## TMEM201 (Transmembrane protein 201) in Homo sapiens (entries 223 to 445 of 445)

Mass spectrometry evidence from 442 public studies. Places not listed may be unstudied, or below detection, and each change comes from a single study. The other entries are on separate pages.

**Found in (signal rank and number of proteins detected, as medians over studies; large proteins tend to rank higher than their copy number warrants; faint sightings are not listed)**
• K562 cells; no. 4300 of 7700 (9 studies, middle half 4000 to 4900)
• HPAC cells; no. 3900 of 6100 (1 study)
• A549 cells (Homo sapiens with Influenza A virus); no. 4600 of 8800 (2 studies, 3500 to 5800)
• brain organoids (Homo sapiens with Oropouche virus); no. 3600 of 5200 (1 study)
• BT-549 cells; no. 4200 of 7200 (2 studies, 3800 to 4600)
• UM-UC-3 cells; no. 3600 of 5200 (1 study)
• OCI-Ly1 cells; no. 4400 of 7900 (1 study)
• A431 cells; no. 4500 of 7900 (1 study)
• gingival fibroblasts (Homo sapiens with Human alphaherpesvirus 1); no. 3600 of 5200 (1 study)
• LM3 cells; no. 3700 of 5300 (1 study)
• PSN1 cells; no. 4800 of 8900 (1 study)
• EGI-1 cells; no. 3800 of 5800 (1 study)
• Huh7 cells (Homo sapiens with MERS coronavirus); no. 4200 of 6900 (1 study)
• MOLT-4 cells; no. 4000 of 6100 (1 study)
• lung adenocarcinoma cells; no. 4300 of 7100 (2 studies, 3300 to 5300)
• H1299 cells; no. 4500 of 7500 (2 studies, 4200 to 4700)
• embryonic stem cells; no. 4600 of 8100 (4 studies, 3300 to 5200)
• SW620 cells; no. 4200 of 6500 (1 study)
• PANC-1 cells; no. 4400 of 7200 (2 studies, 4200 to 4500)
• peripheral blood AML blasts; no. 3800 of 5500 (1 study)
• 22Rv1 cells; no. 4200 of 6700 (3 studies, 2700 to 4500)
• AML cells; no. 4000 of 6000 (1 study)
• BT-20 cells; no. 4700 of 8100 (1 study)
• foreskin fibroblasts; no. 4900 of 9000 (1 study)
• DKFZ-BT40 cells; no. 3900 of 5600 (1 study)
• A549 cells; no. 4500 of 7400 (10 studies, middle half 4100 to 4900)
• OV81.2 cells; no. 4400 of 7200 (1 study)
• enteroids; no. 4200 of 6300 (1 study)
• SW480 cells; no. 4300 of 6700 (4 studies, 3200 to 4500)
• SNU-423 cells; no. 4300 of 6600 (1 study)
• A549 cells (Homo sapiens with Simian adenovirus Y25 with Severe acute respiratory syndrome coronavirus 2); no. 4300 of 6400 (1 study)
• lung; no. 4900 of 8300 (2 studies, 4000 to 5700)
• HFFF2 cells; no. 4400 of 6700 (1 study)
• organotypic epidermis; no. 4400 of 6700 (1 study)
• CD8+ CAR-T cells; no. 4300 of 6400 (1 study)
• NCI-H1975 cells; no. 4800 of 7900 (1 study)
• EBC-1 cells; no. 4500 of 7100 (1 study)
• A549-hACE2 cells (Homo sapiens with Severe acute respiratory syndrome coronavirus 2); no. 4500 of 6700 (1 study)
• skin organoid epidermis; no. 4600 of 7100 (1 study)
• mammary xenograft tumor (Homo sapiens with Mus musculus); no. 4900 of 8100 (1 study)
• A549-hACE2 cells; no. 4500 of 6700 (1 study)
• KBM-7 cells; no. 4800 of 7500 (1 study)
• NCI-H660 cells; no. 5400 of 9500 (1 study)
• MEL202 R625G-DEG cells; no. 4900 of 7900 (1 study)
• LM2 cells; no. 4700 of 7100 (1 study)
• HMy2.C1R cells; no. 4900 of 7700 (1 study)
• pancreatic tumor; no. 4900 of 7600 (1 study)
• NCI-H1568 cells; no. 4800 of 7200 (1 study)
• T-ALL cells; no. 4900 of 7500 (1 study)
• LP-1 cells; no. 5100 of 8100 (1 study)
• thoracic aorta; no. 4700 of 6800 (1 study)
• hTERT RPE-1 cells; no. 4800 of 7100 (1 study)
• cholangiocytes; no. 5000 of 7500 (1 study)
• iPSC-derived neuronal cells; no. 5100 of 7600 (1 study)
• MCF7 and T47D cells; no. 5000 of 7400 (1 study)
• MD55A3 cells; no. 5200 of 7700 (1 study)
• OPM-2 cells; no. 5300 of 8100 (1 study)
• KCNR cells; no. 5500 of 8700 (1 study)
• fibroblasts (Homo sapiens with Murine respirovirus); no. 5100 of 7300 (1 study)
• ovarian tumor; no. 5700 of 8900 (1 study)
• mobilized peripheral blood CD34+ cells; no. 5500 of 8300 (1 study)
• MAST109 cells; no. 5600 of 8700 (1 study)
• LS1034 cells; no. 5300 of 7900 (1 study)
• NCI-H2030 cells; no. 5400 of 7900 (1 study)
• hippocampal graft (Homo sapiens with Mus musculus); no. 5300 of 7600 (1 study)
• Mast97 cells; no. 5800 of 8700 (1 study)
• Flp-In T-REx 293 cells; no. 5700 of 8300 (1 study)
• COR-L24 cells; no. 5900 of 8500 (1 study)
• colorectal tumor; no. 7000 of 10000 (1 study)

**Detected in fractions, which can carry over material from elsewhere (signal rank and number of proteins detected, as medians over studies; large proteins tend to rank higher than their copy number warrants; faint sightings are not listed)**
• A549 cells, late endosomes (Homo sapiens with Influenza A virus); no. 270 of 7200 (1 study)
• A549 cells, early endosomes (Homo sapiens with Influenza A virus); no. 860 of 7400 (1 study)
• HEK293T cells, REEP5-positive ER membrane vesicles; no. 640 of 3700 (1 study)
• U2OS cells, chromatin; no. 610 of 3100 (1 study)
• foreskin fibroblasts, nucleus; no. 840 of 4500 (1 study)
• HEK293 cells, chromatin; no. 1200 of 4500 (1 study)
• iPSC-derived cardiac fibroblast matrix, decellularized extracellular matrix; no. 1400 of 5700 (1 study)
• IMR-90 cells, insoluble fraction; no. 1700 of 7300 (1 study)
• RPE1 cells, chromatin; no. 1400 of 4600 (1 study)

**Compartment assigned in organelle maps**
• nucleus; NCI-H1975 cells, NCI-H2009 cells, NCI-H727 cells, MRC-5 cells, iNeurons
• nucleus, including nucleolus; HCC827 cells, MCF7 cells, NCI-H322 cells, U251 cells

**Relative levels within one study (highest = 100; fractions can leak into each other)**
• BT-549 cells 100, HCC1187 cells 75, HCC1569 cells 69, HCC1954 cells 67, down to LCC2 cells 46
• MDA-MB-157 cells 100, SUM149PT cells 87, CAL-51 cells 80, BT-20 cells 68, down to T47D cells 54
• HCC2157 cells 100, BT-549 cells 78, MDA-MB-453 cells 61, HCC1937 cells 59, down to MDA-MB-468 cells 52
• liver sinusoidal endothelial cells 100, hepatic stellate cells 66, Kupffer cells 18, hepatocytes 13
• KYSE-270 cells 100, SU.86.86 cells 68, TT cells 44, COR-L24 cells 13
• CAL-33 cells 100, HEK293T cells 59, Jurkat cells 53, SK-N-AS cells 38
• BLM cells 100, SK-MEL-2 cells 92, LPS141 cells 57, SK-MEL-147 cells 52, down to NCI-H2030 cells 24
• fractions of neural stem cells: nucleus 100, whole 45, cytosol 14
• fractions of HEK293T cells: REEP5-positive ER membrane vesicles 100, microsomes 17, whole 5
• fractions of HEK293T cells: SEC61b-positive ER membrane vesicles 100, microsomes 27, whole 21

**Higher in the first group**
• human A549 lung adenocarcinoma cells pre-treated with interferon alpha | RTCB knockout vs non-targeting control, both pre-treated with interferon alpha | 1.6-fold (n=4)
• primary human brain astrocytes cultured from healthy cortical tissue | HIV-1 and SARS-CoV-2 co-infection vs mock | 1.3-fold (n=3)
• human Calu-3 lung adenocarcinoma cells | alpha variant SARS-CoV-2 (7 days) vs not infected | 1.3-fold (n=3)
• brain microvessels isolated from post-mortem human cortex | development group (neonates and infants) vs children and adults | 5.8-fold (n=10)
• 10-week cortical organoids differentiated from human induced pluripotent stem cells vs human induced pluripotent stem cells (UCLiOO017-A-1 line) | cortical organoids (BrainPhys medium) vs undifferentiated iPSCs | 1.8-fold (n=3)
• cultured human cells | Toxoplasma gondii infection vs uninfected | 1.6-fold (n=6)
• laser-microdissected epithelial cells from human fallopian tube lesions and high-grade serous carcinoma | STIL vs FOXJ1-negative epithelium | 1.7-fold (n=8)
• human HEK293 wild-type cells | hypoxia (1% O2, 1 week) vs normoxia (21% O2) | 2.2-fold (n=3)
• human HEK293T cells | chronic heat stress 39 °C for 1 day vs 37 °C, wild type | 1.7-fold (n=3)
• human HEK293T cells | cPDS vs untreated | 1.7-fold (n=5)
• human HFF-1 foreskin fibroblasts | HCMV infection (72 h) vs mock, in wild-type cells | 1.6-fold (n=4)
• human HFF-1 foreskin fibroblasts | HCMV infection (48 h) vs mock, in ZAP knockout cells | 1.7-fold (n=4)
• human HFF-1 foreskin fibroblasts | HCMV infection (72 h) vs mock, in ZAP knockout cells | 1.6-fold (n=4)
• human HMC3 microglial cells | narciclasine (24 h) vs DMSO | 2-fold (n=3)
• human HMC3 microglial cells | Torin2 (24 h) vs DMSO | 1.7-fold (n=3)
• human hiPSC-derived Ngn2-induced neurons vs human hiPSCs | Ngn2-induced neurons (18 days) vs hiPSCs | 2.6-fold (n=2)
• day-12 induced neurons derived from human H9 embryonic stem cells | Torin vs untreated, in quintuple ER-phagy receptor knockout | 1.5-fold (n=3)
• human iPSC-derived cells carrying doxycycline-inducible NGN2, cultured feeder-free | day 7 of neuronal induction vs undifferentiated iPSCs | 2.5-fold (n=3)
• human iPSC-derived cells carrying doxycycline-inducible NGN2, cultured feeder-free | day 14 of neuronal induction vs undifferentiated iPSCs | 2.8-fold (n=3)
• human induced pluripotent stem cells 201B7 vs human dermal fibroblasts HDF1388 in culture | iPSC 201B7 vs parental dermal fibroblasts | 2.2-fold (n=3)
• human KOLF2.1J iPSCs differentiated into neurons in culture | day 7 of neuronal differentiation vs undifferentiated iPSCs | 3.7-fold (n=5)
• human KOLF2.1J iPSCs differentiated into neurons in culture | day 10 of neuronal differentiation vs undifferentiated iPSCs | 3.5-fold (n=5)
• human KOLF2.1J iPSCs differentiated into neurons in culture | day 14 of neuronal differentiation vs undifferentiated iPSCs | 4-fold (n=5)
• human KOLF2.1J iPSCs differentiated into neurons in culture | day 21 of neuronal differentiation vs undifferentiated iPSCs | 4.1-fold (n=5)
• human KOLF2.1J iPSCs differentiated into neurons in culture | day 28 of neuronal differentiation vs undifferentiated iPSCs | 3.7-fold (n=5)
• human NGN3-inducible iPSC-derived neurons (NGN3m line) differentiated in culture | day 5 vs day 0 of doxycycline-induced NGN3 differentiation | 2-fold (n=3)
• human NGN3-inducible iPSC-derived neurons (NGN3m line) differentiated in culture | day 5 vs day 3 of doxycycline-induced NGN3 differentiation | 1.9-fold (n=3)
• human iPSC-derived (KOLF2.1J) neurons differentiated for 21 days | HSV-1 (MOI 1, 5 days) vs mock infection | 1.5-fold (n=3)
• human Ff-I01 iPSCs differentiated into hepatocyte-like cells in 2D culture | day 4 of differentiation vs day 0 iPSCs | 2.8-fold (n=2)
• human Ff-I01 iPSCs differentiated into hepatocyte-like cells in 2D culture | day 7 of differentiation vs day 0 iPSCs | 4.8-fold (n=3)
• human Ff-I01 iPSCs differentiated into hepatocyte-like cells in 2D culture | day 9 of differentiation vs day 0 iPSCs | 4.8-fold (n=3)
• human Ff-I01 iPSCs differentiated into hepatocyte-like cells in 2D culture | day 11 of differentiation vs day 0 iPSCs | 4-fold (n=3); this study has 3 more such comparisons
• human Jurkat T cells | activation for 6 h vs unstimulated | 1.7-fold (n=3)
• human K562 cells with SNORD98 gene inactivated | PMA vs untreated, in SNORD98-inactivated cells | quantified only in SNORD98 KO PMA (n=4)
• immortalized human KM155C25 skeletal muscle satellite cells | differentiation day 2 (48 h) vs proliferating myoblasts (day -1) | 1.3-fold (n=3)
• immortalized human KM155C25 skeletal muscle satellite cells | differentiation day 3 (72 h) vs proliferating myoblasts (day -1) | 1.4-fold (n=3)
• immortalized human KM155C25 skeletal muscle satellite cells | differentiation day 4 (96 h) vs proliferating myoblasts (day -1) | 1.5-fold (n=3)
• primary human myotubes differentiated in culture from skeletal muscle myoblasts in serum-free medium | day 10 vs day 1 of differentiation, without IGF1 | 1.8-fold (n=4)
• human ReNcell neural stem cells differentiated into neurons | day 8 vs day 0 of neuronal induction, 3D culture | 1.6-fold (n=2)
• human ReNcell neural stem cells differentiated into neurons | day 18 vs day 0 of neuronal induction, 3D culture | 2-fold (n=2)
• in vitro differentiated human SGBS adipocytes | 10 µM TBBPA vs DMSO (8 days) | 1.6-fold (n=4)
• human THP-1 cells | Semliki Forest virus infection vs mock | 1.5-fold (n=4)
• PMA-differentiated human THP-1 macrophages vs human THP-1 cells | PMA-differentiated M0 macrophages vs undifferentiated THP-1 monocytes | 2.1-fold (n=3)
• human U251 glioblastoma cells under continuous temozolomide treatment | temozolomide for 6 days vs untreated | 1.8-fold (n=5)
• human WaGa Merkel cell carcinoma cells | TA shRNA knockdown vs no knockdown, both with doxycycline for 9 days | 2.1-fold (n=3)
• human WaGa Merkel cell carcinoma cells | TA shRNA knockdown vs wild type (10 days) | 4.5-fold (n=3)

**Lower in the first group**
• human 22Rv1 prostate cancer cells vs human RWPE-1 benign prostate epithelial cells | 22Rv1 prostate cancer cells vs benign RWPE-1 cells, both in MEM | 1.6-fold (n=3)
• primary B cells isolated from human peripheral blood and cultured | EBV infection (4 days) vs uninfected | 1.3-fold (n=3)
• primary B cells isolated from human peripheral blood and cultured | EBV infection (7 days) vs uninfected | 1.4-fold (n=3)
• surgically resected breast tissue from patients with triple-negative breast cancer | triple-negative breast tumor vs matched adjacent non-tumor tissue | 1.8-fold (n=9)
• CD34-positive hematopoietic stem cells from mobilized peripheral blood of healthy donors, expanded in vitro | 14 days on 3D PDMS scaffolds vs day 0 | 2.3-fold (n=4)
• human HL-60 acute myeloid leukemia cells | venetoclax-azacitidine resistant subline vs parental | 1.9-fold (n=4)
• human HT-29 colorectal adenocarcinoma cells | 25 µM mitragynine (24 h) vs DMSO vehicle | 1.6-fold (n=5)
• induced hepatocytes differentiated from human iPSCs in culture vs human induced pluripotent stem cells | induced hepatocytes vs iPSCs, both control | quantified only in iPSC control (n=5)
• H9 human embryonic stem cells differentiating into induced neurons by NGN2 induction | day 1 vs day 0 of neuronal differentiation | 1.4-fold (n=2)
• human jejunal enteroids derived from adult stem cells | basal-out suspension culture vs Matrigel culture, both in differentiation medium for 6 days | 2.4-fold (n=4)
• human jejunal enteroids derived from adult stem cells | apical-out suspension culture vs Matrigel culture, both in differentiation medium for 6 days | 2.2-fold (n=4)
• human K029A melanoma cells | chronic BRAF-inhibitor resistant vs parental, both DMSO-treated | 1.7-fold (n=3)
• human MDA-MB-231 breast cancer cells | palbociclib (7 days) vs DMSO, in serum-containing medium | 1.3-fold (n=2)
• human MP41 uveal melanoma cells expressing Cas9 with a doxycycline-inducible CDS2 sgRNA | doxycycline-induced CDS2 knockout vs DMSO vehicle | 1.3-fold (n=3)
• patient-derived organoids from metastatic prostate cancer (line B110L) | olaparib plus abiraterone (24 h) vs untreated | 2.1-fold (n=2)
• patient-derived organoids from metastatic prostate cancer (line B110L) | olaparib plus abiraterone vs olaparib alone (24 h) | 2-fold (n=2)
• human induced pluripotent stem cell-derived retinal pigment epithelium monolayers | 48 h after enzymatic dissociation vs undissociated monolayer | 1.4-fold (n=3)
• human RPE1 cells arrested in G1 with palbociclib | palbociclib alone (enlarged) vs palbociclib plus Torin1 for 6 days | 1.3-fold (n=3)
• human SH-SY5Y neuroblastoma cells | differentiated vs undifferentiated, wild type | 1.8-fold (n=3)
• human SUM159 breast cancer cells | MZ1-resistant vs parental | 2.9-fold (n=4)

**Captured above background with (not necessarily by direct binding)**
• anti-FLAG pull-downs from human BT-12 atypical teratoid rhabdoid tumor cells | 3xFLAG-AMBRA1 pull-down vs 3xFLAG alone | 2.6-fold (n=5)
• anti-FLAG pull-downs from human BT-12 atypical teratoid rhabdoid tumor cells | 3xFLAG-AMBRA1 pull-down vs 3xFLAG alone, both with pevonedistat | 2-fold (n=5)
• anti-FLAG pull-downs from human CHLA-266 atypical teratoid rhabdoid tumor cells | 3xFLAG-AMBRA1 pull-down vs 3xFLAG alone, both with pevonedistat | 2.7-fold (n=5)
• anti-HA immunoprecipitates from human HEK293 cells stably expressing GFP or HA-tagged mouse iRhom2 | wild-type iRhom2-3xHA pull-down vs GFP control | quantified only in wild-type iRhom2 (n=3)
• streptavidin pull-downs of biotinylated proteins from human HEK293 (Flp-In T-REx) cells expressing PSMA4-miniTurbo vs streptavidin pull-downs of biotinylated proteins from human HEK293 (Flp-In T-REx) cells expressing miniTurbo alone | PSMA4-miniTurbo pull-down vs miniTurbo-only control pull-down, both untreated | 2.2-fold (n=4)
• probe-labelled, click-enriched proteins from human HEK293T cells overexpressing ZDHHC20 | ZDHHC20(Y181G) vs wild-type ZDHHC20, both labelled with 18-Bz probe | quantified only in Y181G mutant (n=4)
• probe-labelled, click-enriched proteins from human HEK293T cells overexpressing ZDHHC7 | ZDHHC7(L57G) vs wild-type ZDHHC7, both labelled with 20-Bz probe | quantified only in L57G mutant (n=4)
• anti-GFP BiCAP pull-downs from human HEK293T cells co-expressing V1 and V2 constructs | FAM134B BiCAP pull-down vs control vector pull-down | 2.2-fold (n=3)
• anti-HA pull-downs from FBXO31-knockout human HEK293T cells expressing HA-FBXO31(ΔF-box, D334N) vs FBXO31-knockout human HEK293T cells without HA-tagged bait, anti-HA pull-downs | HA-FBXO31(ΔF-box, D334N) pull-down vs no-bait control, untreated cells | quantified only in D334N IP (n=3)
• streptavidin pull-downs of biotinylated proteins from live human HEK293T cells expressing APEX2 constructs | APEX2-lamin A fusion vs free APEX2 | 7.7-fold (n=4)
• streptavidin pull-downs from paraformaldehyde-fixed human HEK293T cells expressing lamin A, labelled in trans with scFv-APEX2 | SunTag-lamin A vs untagged lamin A | 2.4-fold (n=3)
• streptavidin pull-downs from ER membrane fractions of human HEK293T cells treated with oleic acid | TurboID-TMEM120A vs TurboID-NES | 7-fold (n=3)
• streptavidin pull-downs of biotinylated proteins from human HEK293 T-REx cells expressing miniTurboID-V5 | PRICKLE2 miniTurboID vs miniTurboID alone | 4.3-fold (n=5)
• anti-FLAG pull-downs from human HKE3 colon cancer cells | FLAG-MAPK1 pull-down vs empty vector pull-down | 2.5-fold (n=6)
• RNA-binding protein pull-downs from human Jurkat T cells co-incubated with EVs from RBE cells | EV RNA-tagged pull-down vs control, 3 h co-incubation | 5-fold (n=3)
• RNA-binding protein pull-downs from human Jurkat T cells co-incubated with EVs from RBE cells | EV RNA-tagged pull-down vs control, 5 h co-incubation | 4.5-fold (n=3)
• anti-EVI1 immunoprecipitates from nuclear lysates of human MUTZ3 cells vs IgG control immunoprecipitates from nuclear lysates of human MUTZ3 cells | EVI1 IP vs IgG IP, in 4x PLASS control cells | quantified only in EVI1 IP PLASS (n=3)
• anti-HA pull-downs from human SH-SY5Y cells stably expressing HA-FLAG-tagged proteins | HA-FLAG-CCNF pull-down vs HA-FLAG-TBC1D7 pull-down | quantified only in CCNF bait (n=3)
• streptavidin-type (NeutrAvidin) enrichment of probe-labelled proteins from human SJSA-1 cells | OB-b3 probe vs parent compound OB-b alone | quantified only in probe (n=4)
• BioID proximity-labelled proteins from human T-REx HEK293 cells | NS2B BioID vs negative control | 6.7-fold (n=4)
• BioID proximity-labelled proteins from human T-REx HEK293 cells | NS4A BioID vs negative control | 8.2-fold (n=4)
• BioID proximity-labelled proteins from human T-REx HEK293 cells | PreM/M BioID vs negative control | 13-fold (n=3)
• immunoprecipitates from human U2OS cells | anti-SUMO2/3 IP vs control IgG IP, in wild-type cells | quantified only in WT SUMO2/3 IP (n=3)
• immunoprecipitates from human U2OS cells | MCL1 pull-down vs control IgG, in HUWE1 siRNA cells | quantified only in MCL1 IP, HUWE1 knockdown (n=3)

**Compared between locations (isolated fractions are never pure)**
• Homo sapiens A549 cells | late vs early endosomes, infected without amphotericin B | 4.8-fold higher (n=3)
• Homo sapiens CD4+ T cells | nucleus vs cytosol, resting cells | 7.6-fold higher (n=3)
• Homo sapiens cultured cells | nucleus vs cytoplasm in mock-infected cells | 46-fold higher (n=4)
• laser-microdissected epithelial cells from human fallopian tube lesions and high-grade serous carcinoma | FOXJ1-positive vs FOXJ1-negative epithelium | 2-fold lower (n=25)
• Homo sapiens foreskin fibroblasts | nuclear vs cytoplasmic fraction, mock-infected | 160-fold higher (n=3)
• Homo sapiens HEK293F cells | nuclear fraction vs cytoplasmic fraction | quantified only in nucleus input (n=4)
• human HEK293T cells expressing cleavable epitope-tagged REEP5 | microsomes vs cell lysate | 3.3-fold higher (n=3)
• Homo sapiens | hepatic stellate cells vs hepatocytes | 5.1-fold higher (n=3)
• Homo sapiens | liver sinusoidal endothelial cells vs hepatocytes | 7.9-fold higher (n=3)
• human neural stem cells | nucleus vs whole cell input | 1.8-fold higher (n=4)
• human neural stem cells | nucleus vs cytosol | 6.6-fold higher (n=4)
• Homo sapiens | hSYN1::dTomato+ neurons vs SOX2::EGFP+ progenitors at day 40 | 1.6-fold higher (n=3)
• Homo sapiens | hSYN1::dTomato+ neurons vs SOX2::EGFP+ progenitors at day 60 | 1.3-fold higher (n=3)
• Homo sapiens | hSYN1::dTomato+ neurons vs SOX2::EGFP+ progenitors at day 120 | 1.4-fold higher (n=3)
• Homo sapiens cell surface | RS4;11 B-ALL cells vs EBV B lymphoblastoid cells | 4.8-fold higher (n=3)

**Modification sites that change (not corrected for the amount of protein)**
• S441 phosphorylation (Q5SNT2): human 5637 bladder cancer cells | hypoxia and glucose deprivation vs normoxia and glucose-replete | 2.5-fold lower (n=3)
• S441 phosphorylation (Q5SNT2): human NCI-H358 lung cancer cells | MRTX1257 (72 h) vs DMSO | 1.8-fold higher (n=4)
• S441 phosphorylation (Q5SNT2): human OVCAR-8 ovarian cancer cells | brigatinib (2.5 µM, 24 h) vs untreated | 1.4-fold lower (n=3)
• S441 phosphorylation (Q5SNT2): human retinal pigment epithelial cells | USP7 inhibitor (2 h) vs untreated | 1.5-fold lower (n=3)
• S441 phosphorylation (Q5SNT2): human retinal pigment epithelial cells | USP7 inhibitor (4 h) vs untreated | 2.2-fold lower (n=2)
• S441 phosphorylation (Q5SNT2): human retinal pigment epithelial cells | okadaic acid vs untreated | 2-fold lower (n=3)
• S441 phosphorylation (Q5SNT2): human skin-derived mast cells cultured from skin | SCF (8 min) vs untreated | 1.8-fold lower (n=3)
• S441 phosphorylation (Q5SNT2): human skin-derived mast cells cultured from foreskin tissue | SCF (8 min) vs untreated | 1.8-fold lower (n=3)
• S441 phosphorylation (Q5SNT2): human pluripotent stem cells differentiating into cerebral organoids | 8 days vs 0 min of differentiation | 1.4-fold higher (n=4)
• S441 phosphorylation (Q5SNT2): human SW837 colorectal cancer cells | MRTX1257 (72 h) vs DMSO | 1.3-fold higher (n=4)
• S441 phosphorylation (Q5SNT2): human T24 bladder cancer cells | hypoxia and glucose deprivation vs normoxia and glucose-replete | 3.6-fold lower (n=3)
• S444 phosphorylation (Q5SNT2): human retinal pigment epithelial cells | USP7 inhibitor (4 h) vs untreated | 1.6-fold lower (n=2)
• S444 phosphorylation (Q5SNT2): human retinal pigment epithelial cells | okadaic acid vs untreated | 1.4-fold lower (n=3)
• S454 phosphorylation (Q5SNT2): human Jurkat T cells | activation for 6 h vs unstimulated | 2.1-fold lower (n=3)
• S454 phosphorylation (Q5SNT2): human MIA PaCa-2 cells | 10% serum (10 min) vs untreated | 1.5-fold higher (n=4)
• S454 phosphorylation (Q5SNT2): human ML-1 cells | 10% serum (10 min) vs untreated | 1.5-fold higher (n=4)
• S454 phosphorylation (Q5SNT2): human OVCAR5 ovarian cancer cells | cisplatin for 24 h vs untreated, V5 control cells | 4.7-fold lower (n=4)
• S454 phosphorylation (Q5SNT2): human OVCAR5 ovarian cancer cells | cisplatin for 24 h vs untreated, V5-CT45 cells | 4-fold lower (n=4)
• S454 phosphorylation (Q5SNT2): human RPE-1 retinal pigment epithelial cells | DYRK1A(WT)-SFB overexpression vs parental | 1.7-fold lower (n=4)
• S454 phosphorylation (Q5SNT2): human RPE-1 retinal pigment epithelial cells | kinase-dead DYRK1A(K188R)-SFB vs wild-type DYRK1A-SFB overexpression | 1.6-fold higher (n=4)
• S466 phosphorylation (Q5SNT2): human cardiac myocytes (HCM) in culture | 10% serum (10 min) vs untreated | 1.6-fold lower (n=4)
• S466 phosphorylation (Q5SNT2): human SW-480 colorectal adenocarcinoma cells | LB-100 (4 µM, 12 h) vs untreated | 1.9-fold higher (n=4)
• S480 phosphorylation (Q5SNT2): human PANC-1 pancreatic carcinoma cells | vvDD-IL2 vaccinia virus infection vs mock | 2.8-fold higher (n=4)
• S529 phosphorylation (Q5SNT2): human NCI-H358 lung cancer cells | MRTX1257 (24 h) vs DMSO | 1.5-fold lower (n=4)
• S529 phosphorylation (Q5SNT2): human NCI-H358 lung cancer cells | MRTX1257 (72 h) vs DMSO | 1.4-fold higher (n=4)
• T440 phosphorylation (Q5SNT2): human OVCAR-8 ovarian cancer cells | brigatinib (2.5 µM, 24 h) vs untreated | 2.9-fold lower (n=3)
• T457 phosphorylation (Q5SNT2): human NCI-H358 lung cancer cells | MRTX1257 (24 h) vs DMSO | 1.3-fold lower (n=4)
• T457 phosphorylation (Q5SNT2): human NCI-H358 lung cancer cells | MRTX1257 (72 h) vs DMSO | 1.8-fold higher (n=4)